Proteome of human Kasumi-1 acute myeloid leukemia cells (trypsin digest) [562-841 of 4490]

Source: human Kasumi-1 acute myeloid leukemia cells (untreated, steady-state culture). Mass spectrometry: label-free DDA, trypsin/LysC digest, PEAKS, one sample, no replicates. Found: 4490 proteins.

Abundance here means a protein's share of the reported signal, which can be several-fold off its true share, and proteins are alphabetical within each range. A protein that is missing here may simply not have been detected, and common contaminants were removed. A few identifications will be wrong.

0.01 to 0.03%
ABCF1 (ATP-binding cassette sub-family F member 1); ACAD9 (Complex I assembly factor ACAD9, mitochondrial); ACAT2 (Acetyl-CoA acetyltransferase, cytosolic); ACSS1 (Acetyl-coenzyme A synthetase 2-like, mitochondrial); ACTN4 (Alpha-actinin-4); ADRM1 (Proteasomal ubiquitin receptor ADRM1); ADSL (Adenylosuccinate lyase); AGK (Acylglycerol kinase, mitochondrial); AGPS (Alkyldihydroxyacetonephosphate synthase, peroxisomal); ALDH18A1 (Delta-1-pyrroline-5-carboxylate synthase); ANPEP (Aminopeptidase N); ANXA5 (Annexin A5); ANXA7 (Annexin A7); AP2A1 (AP-2 complex subunit alpha-1); APBB1IP (Amyloid beta A4 precursor protein-binding family B member 1-interacting protein); APEH (Acylamino-acid-releasing enzyme); APMAP (Adipocyte plasma membrane-associated protein); ARHGEF6 (Rho guanine nucleotide exchange factor 6); ARPC5 (Actin-related protein 2/3 complex subunit 5); ARPC5L (Actin-related protein 2/3 complex subunit 5-like protein); ATL3 (Atlastin-3); ATP1A1 (Sodium/potassium-transporting ATPase subunit alpha-1); ATP5MF (ATP synthase F(0) complex subunit f, mitochondrial); ATP5MG (ATP synthase F(0) complex subunit g, mitochondrial); ATP6V1B2 (V-type proton ATPase subunit B, brain isoform); ATXN10 (Ataxin-10); BANF1 (Barrier-to-autointegration factor).
BDH1 (D-beta-hydroxybutyrate dehydrogenase, mitochondrial); BOP1 (Ribosome biogenesis protein BOP1); BUB3 (Mitotic checkpoint protein BUB3); CAPRIN1 (Caprin-1); CAPZA2 (F-actin-capping protein subunit alpha-2); CCDC124 (Coiled-coil domain-containing protein 124); CCT3 (T-complex protein 1 subunit gamma); CD81 (CD81 antigen); CD99 (CD99 antigen); CDC42 (Cell division control protein 42 homolog); CDC5L (Cell division cycle 5-like protein); CEBPZ (CCAAT/enhancer-binding protein zeta); CHCHD2 (Coiled-coil-helix-coiled-coil-helix domain-containing protein 2); CHCHD3 (MICOS complex subunit MIC19); CHERP (Calcium homeostasis endoplasmic reticulum protein); CHID1 (Chitinase domain-containing protein 1); CHMP4B (Charged multivesicular body protein 4b); CLNS1A (Methylosome subunit pICln); CLPX (ATP-dependent clpX-like chaperone, mitochondrial); CNDP2 (Cytosolic non-specific dipeptidase); COLGALT1 (Procollagen galactosyltransferase 1); COMT (Catechol O-methyltransferase); COPS2 (COP9 signalosome complex subunit 2); CORO1C (Coronin-1C); COX6C (Cytochrome c oxidase subunit 6C); CPSF6 (Cleavage and polyadenylation specificity factor subunit 6); CPSF7 (Cleavage and polyadenylation specificity factor subunit 7).
CSNK2A1 (Casein kinase II subunit alpha); CSNK2B (Casein kinase II subunit beta); CTPS1 (CTP synthase 1); CYB5R3 (NADH-cytochrome b5 reductase 3); CYC1 (Cytochrome c1, heme protein, mitochondrial); DAZAP1 (DAZ-associated protein 1); DBI (Acyl-CoA-binding protein); DCXR (L-xylulose reductase); DDAH1 (N(G),N(G)-dimethylarginine dimethylaminohydrolase 1); DDX39B (Spliceosome RNA helicase DDX39B); DDX42 (ATP-dependent RNA helicase DDX42); DDX50 (ATP-dependent RNA helicase DDX50); DECR1 (2,4-dienoyl-CoA reductase [(3E)-enoyl-CoA-producing], mitochondrial); DERPC (Decreased expression in renal and prostate cancer protein); DIABLO (Diablo IAP-binding mitochondrial protein); DIAPH1 (Protein diaphanous homolog 1); DNAJB11 (DnaJ homolog subfamily B member 11); DNAJC7 (DnaJ homolog subfamily C member 7); DNAJC8 (DnaJ homolog subfamily C member 8); DNPEP (Aspartyl aminopeptidase); DPYSL2 (Dihydropyrimidinase-related protein 2); DYNC1LI1 (Cytoplasmic dynein 1 light intermediate chain 1); EBNA1BP2 (Probable rRNA-processing protein EBP2); ECPAS (Proteasome adapter and scaffold protein ECM29); EDC4 (Enhancer of mRNA-decapping protein 4); EIF3D (Eukaryotic translation initiation factor 3 subunit D); EIF3E (Eukaryotic translation initiation factor 3 subunit E).
EIF5 (Eukaryotic translation initiation factor 5); EMD (Emerin); ERLIN2 (Erlin-2); ERP44 (Endoplasmic reticulum resident protein 44); ESD (S-formylglutathione hydrolase); ETF1 (Eukaryotic peptide chain release factor subunit 1); EWSR1 (RNA-binding protein EWS); EXOSC10 (Exosome complex component 10); F11R (Junctional adhesion molecule A); FAM120A (Constitutive coactivator of PPAR-gamma-like protein 1); FARSA (Phenylalanine--tRNA ligase alpha subunit); FEN1 (Flap endonuclease 1); FKBP3 (Peptidyl-prolyl cis-trans isomerase FKBP3); FKBP5 (Peptidyl-prolyl cis-trans isomerase FKBP5); FUBP3 (Far upstream element-binding protein 3); GANAB (Neutral alpha-glucosidase AB); GAR1 (H/ACA ribonucleoprotein complex subunit 1); GATAD2A (Transcriptional repressor p66-alpha); GFM1 (Elongation factor G, mitochondrial); GOLGA3 (Golgin subfamily A member 3); GOLPH3 (Golgi phosphoprotein 3); GOT1 (Aspartate aminotransferase, cytoplasmic); GRK2 (Beta-adrenergic receptor kinase 1); GSS (Glutathione synthetase); GTPBP4 (GTP-binding protein 4); GTSF1 (Gametocyte-specific factor 1); HARS1 (Histidine--tRNA ligase, cytoplasmic).
HCLS1 (Hematopoietic lineage cell-specific protein); HIBADH (3-hydroxyisobutyrate dehydrogenase, mitochondrial); HK1 (Hexokinase-1); HK2 (Hexokinase-2); HMGB1 (High mobility group protein B1); HSD17B12 (Very-long-chain 3-oxoacyl-CoA reductase); HSP90AB4P (Putative heat shock protein HSP 90-beta 4); IFI16 (Gamma-interferon-inducible protein 16); IFITM3 (Interferon-induced transmembrane protein 3); INPP5D (Phosphatidylinositol 3,4,5-trisphosphate 5-phosphatase 1); ISOC1 (Isochorismatase domain-containing protein 1); JPT1 (Jupiter microtubule associated homolog 1); KRT7 (Keratin, type II cytoskeletal 7); LAMP2 (Lysosome-associated membrane glycoprotein 2); LAMTOR1 (Ragulator complex protein LAMTOR1); LBR (Delta(14)-sterol reductase LBR); LGALS9 (Galectin-9); LMAN1 (Protein ERGIC-53); LMAN2 (Vesicular integral-membrane protein VIP36); LPCAT2 (Lysophosphatidylcholine acyltransferase 2); MANF (Mesencephalic astrocyte-derived neurotrophic factor); ME2 (NAD-dependent malic enzyme, mitochondrial); MEMO1 (Protein MEMO1); MRPL11 (Large ribosomal subunit protein uL11m); MRPS22 (Small ribosomal subunit protein mS22); MRTO4 (mRNA turnover protein 4 homolog); MSH6 (DNA mismatch repair protein Msh6).
MTA1 (Metastasis-associated protein MTA1); MTCH2 (Mitochondrial carrier homolog 2); MTREX (Exosome RNA helicase MTR4); MYBBP1A (Myb-binding protein 1A); MYCBP (c-Myc-binding protein); NAA50 (N-alpha-acetyltransferase 50); NAMPT (Nicotinamide phosphoribosyltransferase); NANS (N-acetylneuraminate-9-phosphate synthase); NCAPD2 (Condensin complex subunit 1); NDUFA4 (Cytochrome c oxidase subunit NDUFA4); NDUFA5 (NADH dehydrogenase [ubiquinone] 1 alpha subcomplex subunit 5); NDUFS1 (NADH-ubiquinone oxidoreductase 75 kDa subunit, mitochondrial); NDUFS2 (NADH dehydrogenase [ubiquinone] iron-sulfur protein 2, mitochondrial); NDUFV2 (NADH dehydrogenase [ubiquinone] flavoprotein 2, mitochondrial); NMT1 (Glycylpeptide N-tetradecanoyltransferase 1); NONO (Non-POU domain-containing octamer-binding protein); NOP2 (28S rRNA (cytosine(4447)-C(5))-methyltransferase); NUCKS1 (Nuclear ubiquitous casein and cyclin-dependent kinase substrate 1); NUDT21 (Cleavage and polyadenylation specificity factor subunit 5); NUDT5 (ADP-sugar pyrophosphatase); NUP50 (Nuclear pore complex protein Nup50); OTUB1 (Ubiquitin thioesterase OTUB1); PABPC1 (Polyadenylate-binding protein 1); PAFAH1B3 (Platelet-activating factor acetylhydrolase IB subunit alpha1); PCNP (PEST proteolytic signal-containing nuclear protein); PDAP1 (28 kDa heat- and acid-stable phosphoprotein); PDCD4 (Programmed cell death protein 4).
PDCD6 (Programmed cell death protein 6); PDLIM1 (PDZ and LIM domain protein 1); PDS5A (Sister chromatid cohesion protein PDS5 homolog A); PFAS (Phosphoribosylformylglycinamidine synthase); PFDN5 (Prefoldin subunit 5); PKN1 (Serine/threonine-protein kinase N1); PLOD1 (Procollagen-lysine,2-oxoglutarate 5-dioxygenase 1); PMPCB (Mitochondrial-processing peptidase subunit beta); PNPT1 (Polyribonucleotide nucleotidyltransferase 1, mitochondrial); POLR2B (DNA-directed RNA polymerase II subunit RPB2); PPAT (Amidophosphoribosyltransferase); PPID (Peptidyl-prolyl cis-trans isomerase D); PPIH (Peptidyl-prolyl cis-trans isomerase H); PRKAR1A (cAMP-dependent protein kinase type I-alpha regulatory subunit); PRPF6 (Pre-mRNA-processing factor 6); PSIP1 (PC4 and SFRS1-interacting protein); PSMA4 (Proteasome subunit alpha type-4); PSMB2 (Proteasome subunit beta type-2); PSMB5 (Proteasome subunit beta type-5); PSMC1 (26S proteasome regulatory subunit 4); PSMD1 (26S proteasome non-ATPase regulatory subunit 1); PSMD12 (26S proteasome non-ATPase regulatory subunit 12); PSMD14 (26S proteasome non-ATPase regulatory subunit 14); PSMD4 (26S proteasome non-ATPase regulatory subunit 4); PSMD7 (26S proteasome non-ATPase regulatory subunit 7); PSMD9 (26S proteasome non-ATPase regulatory subunit 9); PTPRG (Receptor-type tyrosine-protein phosphatase gamma).
PUS1 (Pseudouridylate synthase 1 homolog); PYCARD (Apoptosis-associated speck-like protein containing a CARD); QDPR (Dihydropteridine reductase); QTRT2 (Queuine tRNA-ribosyltransferase accessory subunit 2); RAE1 (mRNA export factor RAE1); RARS1 (Arginine--tRNA ligase, cytoplasmic); RBM14 (RNA-binding protein 14); RBM17 (Splicing factor 45); RBM28 (RNA-binding protein 28); RCC1 (Regulator of chromosome condensation); RHOA (Transforming protein RhoA); RHOG (Rho-related GTP-binding protein RhoG); RNASEH2A (Ribonuclease H2 subunit A); RNASEH2B (Ribonuclease H2 subunit B); RNPEP (Aminopeptidase B); RPA3 (Replication protein A 14 kDa subunit); RPIA (Ribose-5-phosphate isomerase); RPL17 (Large ribosomal subunit protein uL22); RPL35A (Large ribosomal subunit protein eL33); RPRD1B (Regulation of nuclear pre-mRNA domain-containing protein 1B); RPS21 (Small ribosomal subunit protein eS21); RPS27 (Small ribosomal subunit protein eS27); RTRAF (RNA transcription, translation and transport factor protein); S100A11 (Protein S100-A11); SACM1L (Phosphatidylinositol-3-phosphatase SAC1); SAMM50 (Sorting and assembly machinery component 50 homolog); SARS1 (Serine--tRNA ligase, cytoplasmic).
SART1 (U4/U6.U5 tri-snRNP-associated protein 1); SCAMP2 (Secretory carrier-associated membrane protein 2); SCCPDH (Saccharopine dehydrogenase-like oxidoreductase); SDHB (Succinate dehydrogenase [ubiquinone] iron-sulfur subunit, mitochondrial); SEC22B (Vesicle-trafficking protein SEC22b); SEC61B (Protein transport protein Sec61 subunit beta); SEC63 (Translocation protein SEC63 homolog); SEPTIN7 (Septin-7); SF3A2 (Splicing factor 3A subunit 2); SFXN1 (Sideroflexin-1); SLC25A1 (Tricarboxylate transport protein, mitochondrial); SMARCA5 (SWI/SNF-related matrix-associated actin-dependent regulator of chromatin subfamily A member 5); SMARCC1 (SWI/SNF complex subunit SMARCC1); SMARCD2 (SWI/SNF-related matrix-associated actin-dependent regulator of chromatin subfamily D member 2); SMC1A (Structural maintenance of chromosomes protein 1A); SMC3 (Structural maintenance of chromosomes protein 3); SMCHD1 (Structural maintenance of chromosomes flexible hinge domain-containing protein 1); SNRNP40 (U5 small nuclear ribonucleoprotein 40 kDa protein); SNRPA (U1 small nuclear ribonucleoprotein A); SNRPF (Small nuclear ribonucleoprotein F); SNX1 (Sorting nexin-1); SORD (Sorbitol dehydrogenase); SPR (Sepiapterin reductase); SPTBN1 (Spectrin beta chain, non-erythrocytic 1); SRP72 (Signal recognition particle subunit SRP72); SRPRB (Signal recognition particle receptor subunit beta); SRRM1 (Serine/arginine repetitive matrix protein 1).
SRRM2 (Serine/arginine repetitive matrix protein 2); SRSF2 (Serine/arginine-rich splicing factor 2); SSBP1 (Single-stranded DNA-binding protein, mitochondrial); SSRP1 (FACT complex subunit SSRP1); SUCLG2 (Succinate--CoA ligase [GDP-forming] subunit beta, mitochondrial); SUGT1 (Protein SGT1 homolog); SUPV3L1 (ATP-dependent RNA helicase SUPV3L1, mitochondrial); TAF15 (TATA-binding protein-associated factor 2N); TBCB (Tubulin-folding cofactor B); TBCD (Tubulin-specific chaperone D); TBRG4 (FAST kinase domain-containing protein 4); TCERG1 (Transcription elongation regulator 1); TFAM (Transcription factor A, mitochondrial); TFG (Protein TFG); TIMM44 (Mitochondrial import inner membrane translocase subunit TIM44); TIMM50 (Mitochondrial import inner membrane translocase subunit TIM50); TKFC (Triokinase/FMN cyclase); TMA7 (Translation machinery-associated protein 7); TMPO (Lamina-associated polypeptide 2, isoform alpha); TOMM34 (Mitochondrial import receptor subunit TOM34); TOMM70 (Mitochondrial import receptor subunit TOM70); TPX2 (Targeting protein for Xklp2); TRIM25 (E3 ubiquitin/ISG15 ligase TRIM25); TWF2 (Twinfilin-2); U2SURP (U2 snRNP-associated SURP motif-containing protein); UBE2I (SUMO-conjugating enzyme UBC9); UBE2K (Ubiquitin-conjugating enzyme E2 K).
UBE2M (NEDD8-conjugating enzyme Ubc12); UGGT1 (UDP-glucose:glycoprotein glucosyltransferase 1); UMPS (Uridine 5'-monophosphate synthase); USP5 (Ubiquitin carboxyl-terminal hydrolase 5); UTP14A (U3 small nucleolar RNA-associated protein 14 homolog A); VASP (Vasodilator-stimulated phosphoprotein); VPS26A (Vacuolar protein sorting-associated protein 26A); ZC3H15 (Zinc finger CCCH domain-containing protein 15); ZNF207 (BUB3-interacting and GLEBS motif-containing protein ZNF207); ZNF638 (Zinc finger protein 638).